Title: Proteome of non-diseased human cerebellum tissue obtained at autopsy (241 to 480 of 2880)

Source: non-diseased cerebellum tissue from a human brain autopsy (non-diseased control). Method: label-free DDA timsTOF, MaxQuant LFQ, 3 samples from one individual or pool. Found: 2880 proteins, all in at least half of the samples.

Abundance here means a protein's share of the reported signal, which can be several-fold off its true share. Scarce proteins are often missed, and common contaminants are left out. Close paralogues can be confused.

Gene	Accession	Share (%)
HADHB	P55084	0.081
NDUFA9	Q16795	0.081
ALDH5A1	P51649	0.08
PHB2	Q99623	0.08
VIM	P08670	0.08
CBR1	P16152	0.08
KCTD12	Q96CX2	0.079
PAFAH1B2	P68402	0.079
PFN1	P07737	0.079
DNAJC5	Q9H3Z4	0.079
ECHS1	P30084	0.079
HINT1	P49773	0.077
PAFAH1B3	Q15102	0.077
MARCKSL1	P49006	0.077
GNA11	P29992	0.077
ACTN4	O43707	0.076
HSP90AB1	P08238	0.076
UBE2N	P61088	0.076
CNDP2	Q96KP4	0.075
DLST	P36957	0.075
DENND5B	Q6ZUT9	0.074
STIP1	P31948	0.074
HIBADH	P31937	0.074
SEPTIN3	Q9UH03	0.074
MAPK1	P28482	0.074
CCT2	P78371	0.074
RTN3	O95197	0.073
PPP2R1A	P30153	0.073
CPLX2	Q6PUV4	0.073
BSG	P35613	0.073
FABP7	O15540	0.072
STMN1	P16949	0.072
COX5A	P20674	0.072
LMNA	P02545	0.072
CALR	P27797	0.071
IDH3A	P50213	0.071
CALB2	P22676	0.071
RHOA	P61586	0.071
PRRT2	Q7Z6L0	0.071
HPCAL1	P37235	0.071
TXN	P10599	0.071
SEPTIN9	Q9UHD8	0.07
CAMK2B	Q13554	0.07
SLC25A12	O75746	0.07
NME2/NME2P1	P22392	0.069
RALA	P11233	0.069
ATP5F1C	P36542	0.069
NDUFA13	Q9P0J0	0.069
GNAI2	P04899	0.069
H3-3A	P84243	0.069
PHB1	P35232	0.069
SH3GL1	Q99961	0.068
CD47	Q08722	0.068
AQP4	P55087	0.068
UQCRFS1	P47985	0.068
GSTO1	P78417	0.067
NFASC	O94856	0.067
CAND1	Q86VP6	0.067
SEPTIN4	O43236	0.066
NDUFV2	P19404	0.066
DNM3	Q9UQ16	0.066
ETFA	P13804	0.066
CYC1	P08574	0.066
RAB5B	P61020	0.065
CADM4	Q8NFZ8	0.065
NPEPPS	P55786	0.065
FXYD6	Q9H0Q3	0.065
CCT3	P49368	0.065
CLU	P10909	0.064
SLC4A4	Q9Y6R1	0.064
ADD3	Q9UEY8	0.064
TAGLN3	Q9UI15	0.064
HNRNPD	Q14103	0.063
GNAS	Q5JWF2	0.063
SRSF3	P84103	0.063
TTYH1	Q9H313	0.063
ABCB8	Q9NUT2	0.062
HPCAL4	Q9UM19	0.062
CAPZA1	P52907	0.062
UBE2V1	Q13404	0.062
SLC8A2	Q9UPR5	0.062
SEPTIN2	Q15019	0.061
NRCAM	Q92823	0.061
GNAZ	P19086	0.061
H1-4	P10412	0.061
CCT4	P50991	0.061
CDS2	O95674	0.061
SLC25A11	Q02978	0.061
PLEC	Q15149	0.06
NDRG3	Q9UGV2	0.06
GPM6B	Q13491	0.06
CCT8	P50990	0.06
RAP2A	P10114	0.06
TPPP	O94811	0.06
ADD2	P35612	0.06
ALDH6A1	Q02252	0.06
CYFIP2	Q96F07	0.059
GNG3	P63215	0.059
LSAMP	Q13449	0.059
GSTM2	P28161	0.059
SDHA	P31040	0.059
TBCA	O75347	0.059
AP2A1	O95782	0.058
ATP2B1	P20020	0.058
CD44	P16070	0.058
DCXR	Q7Z4W1	0.058
NDUFS1	P28331	0.058
IDH3B	O43837	0.058
PCYOX1	Q9UHG3	0.058
DPYSL5	Q9BPU6	0.057
SEPTIN6	Q14141	0.057
RAB5C	P51148	0.057
PFKM	P08237	0.057
NDUFA4	O00483	0.057
RAB11B/RAB11A	Q15907	0.057
CCT5	P48643	0.056
EIF4H	Q15056	0.056
COX6C	P09669	0.056
CLDN11	O75508	0.056
FTO	Q9C0B1	0.056
CAPZA2	P47755	0.056
AP2A2	O94973	0.055
CISD1	Q9NZ45	0.055
RAB1B	Q9H0U4	0.055
ANXA5	P08758	0.055
NDUFV1	P49821	0.055
STX1A	Q16623	0.055
SFXN3	Q9BWM7	0.055
TALDO1	P37837	0.054
ATP2A2	P16615	0.054
SSBP1	Q04837	0.054
ATP5F1D	P30049	0.054
EPB41L3	Q9Y2J2	0.054
DPP6	P42658	0.054
BLVRB	P30043	0.054
MYL6	P60660	0.054
IGSF21	Q96ID5	0.054
ARPC4	P59998	0.054
NTM	Q9P121	0.054
ACTR3	P61158	0.054
TCP1	P17987	0.054
ALDH1L1	O75891	0.053
DYNC1H1	Q14204	0.053
REEP5	Q00765	0.053
HNRNPK	P61978	0.052
TPM3	P06753	0.052
UBE2L3	P68036	0.052
TMOD2	Q9NZR1	0.052
EHD1	Q9H4M9	0.052
ARHGDIA	P52565	0.052
PPA1	Q15181	0.052
GJA1	P17302	0.051
LGALS1	P09382	0.051
CFL2	Q9Y281	0.051
TST	Q16762	0.051
UQCRB	P14927	0.051
CADM1	Q9BY67	0.051
SLC1A4	P43007	0.051
HSD17B12	Q53GQ0	0.051
AKR1B1	P15121	0.05
RIDA	P52758	0.05
CADM2	Q8N3J6	0.05
CALB1	P05937	0.05
NHERF1	O14745	0.05
ACTR2	P61160	0.05
AK1	P00568	0.05
H2AC21	Q8IUE6	0.049
ATP6V1C1	P21283	0.049
OTUB1	Q96FW1	0.049
KIF5C	O60282	0.049
PDHA1	P08559	0.048
PURA	Q00577	0.048
PHGDH	O43175	0.048
AKAP12	Q02952	0.048
HPRT1	P00492	0.048
ARL6IP5	O75915	0.047
NDUFS3	O75489	0.047
CNRIP1	Q96F85	0.047
SLC25A5	P05141	0.047
SPTBN2	O15020	0.046
CDC42	P60953	0.046
NEGR1	Q7Z3B1	0.046
NAPG	Q99747	0.046
CCT6A	P40227	0.046
VCAN	P13611	0.045
ALDH9A1	P49189	0.045
APOE	P02649	0.045
SLC1A2	P43004	0.045
NDUFS8	O00217	0.045
PPM1H	Q9ULR3	0.045
CSE1L	P55060	0.045
MAL2	Q969L2	0.044
YWHAH	Q04917	0.044
DPYSL3	Q14195	0.044
PITPNA	Q00169	0.044
SYNPR	Q8TBG9	0.044
NDRG4	Q9ULP0	0.044
CYRIB	Q9NUQ9	0.043
FASN	P49327	0.043
SH3GLB2	Q9NR46	0.043
KRAS	P01116	0.043
GDAP1	Q8TB36	0.043
ATP6V1D	Q9Y5K8	0.043
TUFM	P49411	0.042
MAP2K1	Q02750	0.042
MOG	Q16653	0.042
DDT/DDTL	P30046	0.042
CA4	P22748	0.042
RALB	P11234	0.042
SCAMP1	O15126	0.041
NDUFA8	P51970	0.041
BDH1	Q02338	0.041
HSD17B10	Q99714	0.041
ERH	P84090	0.041
NUTF2	P61970	0.041
NDUFS2	O75306	0.041
RPSA	P08865	0.041
MAP1LC3B/MAP1LC3B2	Q9GZQ8	0.041
COX7A2L	O14548	0.041
MCAM	P43121	0.041
GSTM3	P21266	0.041
CAP1	Q01518	0.041
NDUFB9	Q9Y6M9	0.041
MAPRE3	Q9UPY8	0.04
PFN2	P35080	0.04
CLTB	P09497	0.04
CAT	P04040	0.04
NIPSNAP2	O75323	0.04
ATP6AP1	Q15904	0.04
VAPB	O95292	0.04
PPP2CA	P67775	0.04
SKP1	P63208	0.04
DCTN2	Q13561	0.04
PTPA	Q15257	0.039
BIN1	O00499	0.039
AMPH	P49418	0.039
ST13/ST13P4/ST13P5	P50502	0.039
HEPACAM	Q14CZ8	0.039
PDIA6	Q15084	0.039
GLOD4	Q9HC38	0.039